**Equus caballus GRN – Granulin**

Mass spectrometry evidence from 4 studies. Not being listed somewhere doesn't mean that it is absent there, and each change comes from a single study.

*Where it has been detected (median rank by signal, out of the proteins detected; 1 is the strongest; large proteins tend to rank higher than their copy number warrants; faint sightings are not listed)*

- blood serum | no. 23 of 66 (1 study)
- myofibroblasts | no. 420 of 3200 (1 study)
- articular cartilage | no. 820 of 3000 (1 study)
- seminal plasma | no. 370 of 550 (1 study)

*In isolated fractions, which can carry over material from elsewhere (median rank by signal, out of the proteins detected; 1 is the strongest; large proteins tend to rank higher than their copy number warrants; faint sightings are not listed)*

- myofibroblasts, culture medium | no. 110 of 610 (1 study)
- co-culture, culture medium | no. 110 of 600 (1 study)